Perilipin (PLIN1) in Felis catus

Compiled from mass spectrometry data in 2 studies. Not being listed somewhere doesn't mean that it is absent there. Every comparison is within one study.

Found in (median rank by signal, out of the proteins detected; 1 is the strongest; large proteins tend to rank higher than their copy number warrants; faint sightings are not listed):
- adipose tissue  rank 5 of 350 (1 study)
- connective tissue  rank 300 of 1800 (1 study)
- blood serum  rank 400 of 1600 (1 study)
- skeletal muscle  rank 1400 of 2100 (1 study)